WD repeat-containing protein, putative (PF3D7_1228800) in Plasmodium falciparum [Q8I5D0]

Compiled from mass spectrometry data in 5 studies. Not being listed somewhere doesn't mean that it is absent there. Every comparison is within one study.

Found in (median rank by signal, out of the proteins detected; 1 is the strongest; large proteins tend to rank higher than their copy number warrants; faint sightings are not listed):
• gametocytes [no. 930 of 4300 (1 study)]
• asexual blood stage (Plasmodium falciparum with Homo sapiens) [no. 1900 of 5900 (1 study)]
• cultured cells [no. 1900 of 3800 (2 studies, 1700 to 2100)]
• cultured cells (Plasmodium falciparum with Homo sapiens) [no. 1700 of 2500 (1 study)]

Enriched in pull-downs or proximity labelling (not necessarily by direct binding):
• BDP1-GFP pull-down vs control beads — GFP-trap pull-downs from nuclear extract of mixed-stage asexual Plasmodium falciparum 3D7 parasites — 2.2x (n=4)
• PF3D7_1451200-GFP pull-down vs control beads — GFP-trap pull-downs from nuclear extract of mixed-stage asexual Plasmodium falciparum 3D7 parasites — 4.8x (n=4)